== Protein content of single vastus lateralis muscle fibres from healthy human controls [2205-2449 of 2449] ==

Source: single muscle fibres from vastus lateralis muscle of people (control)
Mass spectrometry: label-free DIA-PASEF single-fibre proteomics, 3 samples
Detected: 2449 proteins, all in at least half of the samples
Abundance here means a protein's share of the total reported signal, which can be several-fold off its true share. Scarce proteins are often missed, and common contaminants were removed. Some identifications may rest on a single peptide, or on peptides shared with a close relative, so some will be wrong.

gene name	protein	share (ppm)
OSBPL6	Oxysterol-binding protein-related protein 6	9.1
DCTN4	Dynactin subunit 4	9.1
NUP43	Nucleoporin Nup43	9.1
PIP4K2A	Phosphatidylinositol 5-phosphate 4-kinase type-2 alpha	9
TMED9	Transmembrane emp24 domain-containing protein 9	8.9
LANCL2	LanC-like protein 2	8.9
COL1A2	Collagen alpha-2(I) chain	8.9
ABHD11	sn-1-specific diacylglycerol lipase ABHD11	8.9
WASF2	Actin-binding protein WASF2	8.9
EGFLAM	Pikachurin	8.9
EIF4EBP2	Eukaryotic translation initiation factor 4E-binding protein 2	8.9
RPL23	Large ribosomal subunit protein uL14	8.9
NTMT1	N-terminal Xaa-Pro-Lys N-methyltransferase 1	8.9
AKAP2		8.9
FBL	rRNA 2'-O-methyltransferase fibrillarin	8.9
ECM1	Extracellular matrix protein 1	8.9
THOP1	Thimet oligopeptidase	8.9
GATM	Glycine amidinotransferase, mitochondrial	8.7
ATP2B1	Plasma membrane calcium-transporting ATPase 1	8.7
ACOT11	Acyl-coenzyme A thioesterase 11	8.7
COMT	Catechol O-methyltransferase	8.7
TMED4	Transmembrane emp24 domain-containing protein 4	8.7
LCMT1	Leucine carboxyl methyltransferase 1	8.7
GLS	Glutaminase kidney isoform, mitochondrial	8.6
TMEM205	Transmembrane protein 205	8.6
MRPL49	Large ribosomal subunit protein mL49	8.5
UBE2O	(E3-independent) E2 ubiquitin-conjugating enzyme	8.5
UPF1	Regulator of nonsense transcripts 1	8.5
MCTS1	Malignant T-cell-amplified sequence 1	8.5
MRPL44	Large ribosomal subunit protein mL44	8.5
CYTH1	Cytohesin-1	8.4
STT3A	Dolichyl-diphosphooligosaccharide--protein glycosyltransferase subunit STT3A	8.4
TUBB6	Tubulin beta-6 chain	8.4
FXYD1	Phospholemman	8.3
C15orf40	UPF0235 protein C15orf40	8.3
NAP1L1	Nucleosome assembly protein 1-like 1	8.3
FXR2	RNA-binding protein FXR2	8.3
HSD17B10	3-hydroxyacyl-CoA dehydrogenase type-2	8.2
PFAS	Phosphoribosylformylglycinamidine synthase	8.2
RPS13	Small ribosomal subunit protein uS15	8.2
STK38	Serine/threonine-protein kinase 38	8.2
RPL3	Large ribosomal subunit protein uL3	8.2
DNPH1	5-hydroxymethyl-dUMP N-hydrolase	8.2
TMOD3	Tropomodulin-3	8.2
GLTP	Glycolipid transfer protein	8.2
PDK4	[Pyruvate dehydrogenase (acetyl-transferring)] kinase isozyme 4, mitochondrial	8.2
IBA57	Iron-sulfur cluster assembly factor IBA57, mitochondrial	8.1
PNPT1	Polyribonucleotide nucleotidyltransferase 1, mitochondrial	8
FRMD3	FERM domain-containing protein 3	8
SUOX	Sulfite oxidase, mitochondrial	8
MRPL11	Large ribosomal subunit protein uL11m	8
PSPC1	Paraspeckle component 1	8
CDC5L	Cell division cycle 5-like protein	8
MRPL46	Large ribosomal subunit protein mL46	7.9
SRRT	Serrate RNA effector molecule homolog	7.9
NDUFAF8	NADH dehydrogenase [ubiquinone] 1 alpha subcomplex assembly factor 8	7.9
C8orf82	UPF0598 protein C8orf82	7.9
H2AC20	Histone H2A type 2-C	7.9
NEDD4L	E3 ubiquitin-protein ligase NEDD4-like	7.9
PITPNA	Phosphatidylinositol transfer protein alpha isoform	7.9
MRPS21	Small ribosomal subunit protein bS21m	7.8
SPPL2A	Signal peptide peptidase-like 2A	7.8
PLAA	Phospholipase A-2-activating protein	7.8
SUN2	SUN domain-containing protein 2	7.8
BPNT1	3'(2'),5'-bisphosphate nucleotidase 1	7.7
CD44	CD44 antigen	7.7
ACE	Angiotensin-converting enzyme	7.7
U2AF2	Splicing factor U2AF 65 kDa subunit	7.7
PYGL	Glycogen phosphorylase, liver form	7.7
DDX19B	ATP-dependent RNA helicase DDX19B	7.6
SMYD2	N-lysine methyltransferase SMYD2	7.6
SERAC1	Protein SERAC1	7.6
RNPS1	RNA-binding protein with serine-rich domain 1	7.6
NRDC	Nardilysin	7.6
GAPDHS	Glyceraldehyde-3-phosphate dehydrogenase, testis-specific	7.6
DHTKD1	2-oxoadipate dehydrogenase complex component E1	7.6
MPO	Myeloperoxidase	7.6
DDRGK1	DDRGK domain-containing protein 1	7.5
TXNRD2	Thioredoxin reductase 2, mitochondrial	7.5
ARHGAP17	Rho GTPase-activating protein 17	7.5
ARPC5L	Actin-related protein 2/3 complex subunit 5-like protein	7.5
GET3	ATPase GET3	7.5
MSRA	Mitochondrial peptide methionine sulfoxide reductase	7.5
SCYL2	SCY1-like protein 2	7.5
GPS1	COP9 signalosome complex subunit 1	7.4
CHORDC1	Cysteine and histidine-rich domain-containing protein 1	7.4
HYPK	Huntingtin-interacting protein K	7.3
RASA4	Ras GTPase-activating protein 4	7.3
CALCOCO2	Calcium-binding and coiled-coil domain-containing protein 2	7.3
PBDC1	Protein PBDC1	7.3
SRP54	Signal recognition particle subunit SRP54	7.3
CARHSP1	Calcium-regulated heat-stable protein 1	7.3
CCDC28B	Coiled-coil domain-containing protein 28B	7.2
CRLF3	Cytokine receptor-like factor 3	7.2
RPL37A	Large ribosomal subunit protein eL43	7.2
PARVA	Alpha-parvin	7.1
DNASE1L1	Deoxyribonuclease-1-like 1	7.1
STX12	Syntaxin-12	7.1
LYPLA2	Acyl-protein thioesterase 2	7.1
NUMA1	Nuclear mitotic apparatus protein 1	7.1
OXSM	3-oxoacyl-[acyl-carrier-protein] synthase, mitochondrial	7.1
EPPK1	Epiplakin	7.1
PEF1	Peflin	7
RAP2C	Ras-related protein Rap-2c	7
NARS2	Asparaginyl-tRNA synthetase	7
DNAJB5	DnaJ homolog subfamily B member 5	7
GCN1	Stalled ribosome sensor GCN1	7
STOML2	Stomatin-like protein 2, mitochondrial	6.9
TJP1	Tight junction protein 1	6.9
PSMB4	Proteasome subunit beta type-4	6.9
RCSD1	CapZ-interacting protein	6.9
SNX5	Sorting nexin-5	6.9
RAB8B	Ras-related protein Rab-8B	6.8
SFXN4	Sideroflexin-4	6.8
ITGAV	Integrin alpha-V	6.8
NCSTN	Nicastrin	6.8
SMC3	Structural maintenance of chromosomes protein 3	6.8
PLXDC2	Plexin domain-containing protein 2	6.8
MAP1B	Microtubule-associated protein 1B	6.8
TAX1BP3	Tax1-binding protein 3	6.7
MAP7D1	MAP7 domain-containing protein 1	6.7
DNAJB11	DnaJ homolog subfamily B member 11	6.6
SUMO1	Small ubiquitin-related modifier 1	6.6
SLIRP	SRA stem-loop-interacting RNA-binding protein, mitochondrial	6.6
GCLM	Glutamate--cysteine ligase regulatory subunit	6.5
AKAP1	A-kinase anchor protein 1, mitochondrial	6.5
GOLPH3L	Golgi phosphoprotein 3-like	6.5
MRPS27	Small ribosomal subunit protein mS27	6.5
DIP2C	Disco-interacting protein 2 homolog C	6.5
CARD19	Caspase recruitment domain-containing protein 19	6.5
PANK4	4'-phosphopantetheine phosphatase	6.4
TSTD1	Thiosulfate:glutathione sulfurtransferase	6.4
EIF4EBP1	Eukaryotic translation initiation factor 4E-binding protein 1	6.4
TUBGCP2	Gamma-tubulin complex component 2	6.4
ACAD9	Complex I assembly factor ACAD9, mitochondrial	6.3
RAB1A	Ras-related protein Rab-1A	6.3
CSRP2	Cysteine and glycine-rich protein 2	6.3
MRPL41	Large ribosomal subunit protein mL41	6.3
COL6A6	Collagen alpha-6(VI) chain	6.2
SF3B1	Splicing factor 3B subunit 1	6.2
TOMM20	Mitochondrial import receptor subunit TOM20 homolog	6.2
AGK	Acylglycerol kinase, mitochondrial	6.1
BRK1	Protein BRICK1	6.1
LIMS1	LIM and senescent cell antigen-like-containing domain protein 1	6.1
TGFB1I1	Transforming growth factor beta-1-induced transcript 1 protein	6
ITGA5	Integrin alpha-5	6
IGLV1-36	Immunoglobulin lambda variable 1-36	6
ASPH	Aspartyl/asparaginyl beta-hydroxylase	6
UBQLN2	Ubiquilin-2	6
PNPLA2	Patatin-like phospholipase domain-containing protein 2	5.9
AMBP	Protein AMBP	5.9
PRORP	Mitochondrial ribonuclease P catalytic subunit	5.9
FAM3C	Protein FAM3C	5.9
ANK2	Ankyrin-2	5.9
WDR37	WD repeat-containing protein 37	5.8
FAM114A2	Protein FAM114A2	5.8
TFCP2	Alpha-globin transcription factor CP2	5.8
MYLK3	Myosin light chain kinase 3	5.8
PDP1	[Pyruvate dehydrogenase [acetyl-transferring]]-phosphatase 1, mitochondrial	5.7
ILVBL	2-hydroxyacyl-CoA lyase 2	5.7
ASB2	Ankyrin repeat and SOCS box protein 2	5.7
STAU2	Double-stranded RNA-binding protein Staufen homolog 2	5.6
CD5L	CD5 antigen-like	5.6
SEPTIN11	Septin-11	5.5
GBP1	Guanylate-binding protein 1	5.5
FSD2	Fibronectin type III and SPRY domain-containing protein 2	5.5
MIA3	Transport and Golgi organization protein 1 homolog	5.4
VAMP3	Vesicle-associated membrane protein 3	5.4
PIGK	GPI-anchor transamidase	5.3
MICU2	Calcium uptake protein 2, mitochondrial	5.3
SNX1	Sorting nexin-1	5.3
RRM2B	Ribonucleoside-diphosphate reductase subunit M2 B	5.3
ESYT2	Extended synaptotagmin-2	5.3
TMED2	Transmembrane emp24 domain-containing protein 2	5.2
XPO7	Exportin-7	5.2
MRRF	Ribosome-recycling factor, mitochondrial	5.2
ABHD10	Palmitoyl-protein thioesterase ABHD10, mitochondrial	5.1
SLC22A25	Solute carrier family 22 member 25	5.1
FKBP7	Peptidyl-prolyl cis-trans isomerase FKBP7	5.1
SRSF10	Serine/arginine-rich splicing factor 10	5
PEA15	Astrocytic phosphoprotein PEA-15	5
NSUN2	RNA cytosine C(5)-methyltransferase NSUN2	5
DCAF11	DDB1- and CUL4-associated factor 11	5
GSTT2	Glutathione S-transferase theta-2	5
GOLGA4	Golgin subfamily A member 4	5
NDUFAF3	NADH dehydrogenase [ubiquinone] 1 alpha subcomplex assembly factor 3	4.9
EIF3M	Eukaryotic translation initiation factor 3 subunit M	4.9
GFUS	GDP-L-fucose synthase	4.9
DAZAP1	DAZ-associated protein 1	4.9
PXN	Paxillin	4.9
MAP2K2	Dual specificity mitogen-activated protein kinase kinase 2	4.9
EIF3C	Eukaryotic translation initiation factor 3 subunit C	4.8
TIMM23	Mitochondrial import inner membrane translocase subunit Tim23	4.8
TIPRL	TIP41-like protein	4.6
HNRNPF	Heterogeneous nuclear ribonucleoprotein F	4.6
PNPLA6	Patatin-like phospholipase domain-containing protein 6	4.6
L3HYPDH	Trans-3-hydroxy-L-proline dehydratase	4.5
COMMD3	COMM domain-containing protein 3	4.5
SYNE2	Nesprin-2	4.5
ARHGAP18	Rho GTPase-activating protein 18	4.4
PIP4K2C	Phosphatidylinositol 5-phosphate 4-kinase type-2 gamma	4.4
BCAS2	Pre-mRNA-splicing factor SPF27	4.4
PFKL	ATP-dependent 6-phosphofructokinase, liver type	4.4
HBS1L	HBS1-like protein	4.2
PTBP1	Polypyrimidine tract-binding protein 1	4.1
MARS2	Methionine--tRNA ligase, mitochondrial	4.1
STX7	Syntaxin-7	4.1
HSPA12A	Heat shock 70 kDa protein 12A	4.1
FAM98B	Protein FAM98B	4
MAPK1IP1L	MAPK-interacting and spindle-stabilizing protein-like	4
RBM14	RNA-binding protein 14	4
MFAP4	Microfibril-associated glycoprotein 4	4
GCDH	Glutaryl-CoA dehydrogenase, mitochondrial	3.9
PPCDC	Phosphopantothenoylcysteine decarboxylase	3.8
RCC1	Regulator of chromosome condensation	3.8
CHMP4B	Charged multivesicular body protein 4b	3.7
AGBL1	Cytosolic carboxypeptidase 4	3.7
BROX	BRO1 domain-containing protein BROX	3.7
NMT1	Glycylpeptide N-tetradecanoyltransferase 1	3.6
RAB18	Ras-related protein Rab-18	3.6
RPL19	Large ribosomal subunit protein eL19	3.5
CHMP4A	Charged multivesicular body protein 4a	3.5
HECTD3	E3 ubiquitin-protein ligase HECTD3	3.5
PRNP		3.4
ATG4B	Cysteine protease ATG4B	3.3
COPA	Coatomer subunit alpha	3.2
GLIPR2	Golgi-associated plant pathogenesis-related protein 1	3.1
ZYG11B	Protein zyg-11 homolog B	3
JMJD7	Bifunctional peptidase and (3S)-lysyl hydroxylase JMJD7	3
TRIP12	E3 ubiquitin-protein ligase TRIP12	3
STARD5	StAR-related lipid transfer protein 5	2.9
VCAN	Versican core protein	2.9
FBXO40	F-box only protein 40	2.9
EMC4	ER membrane protein complex subunit 4	2.9
VTA1	Vacuolar protein sorting-associated protein VTA1 homolog	2.9
NOP58	Nucleolar protein 58	2.7
C2	Complement C2	2.7
GGT5	Glutathione hydrolase 5 proenzyme	2.6
FBXO7	F-box only protein 7	2.6
EBF3	Transcription factor COE3	2.6
YTHDF3	YTH domain-containing family protein 3	2.5
TIGAR	Fructose-2,6-bisphosphatase TIGAR	1.9
SDHAF2	Succinate dehydrogenase assembly factor 2, mitochondrial	1.7
PNPLA4	Patatin-like phospholipase domain-containing protein 4	1.6
CYFIP1	Cytoplasmic FMR1-interacting protein 1	1.5